**VIT_13s0064g00160, Protein RETICULATA-related 4, chloroplastic in Vitis vinifera**

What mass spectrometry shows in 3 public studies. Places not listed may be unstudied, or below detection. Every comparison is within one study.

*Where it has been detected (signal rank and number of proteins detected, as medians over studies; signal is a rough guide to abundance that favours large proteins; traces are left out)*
- young leaf  rank 170 of 2400 (1 study)
- young leaf (Vitis vinifera with Grapevine red blotch virus)  rank 200 of 2400 (1 study)
- leaf (Vitis vinifera with Grapevine red blotch virus)  rank 240 of 3000 (1 study)
- leaf  rank 250 of 2900 (1 study)
- berry mesocarp  rank 230 of 1400 (1 study)
- berry skin (Vitis vinifera with Vitis labrusca)  rank 500 of 820 (1 study)
- berry skin (Vitis vinifera with Vitis berlandieri with Vitis riparia)  rank 660 of 1000 (1 study)
- berry skin  rank 670 of 1000 (1 study)
- leaf petiole (Vitis vinifera with Grapevine red blotch virus)  rank 1400 of 4000 (1 study)
- leaf petiole  rank 1500 of 3900 (1 study)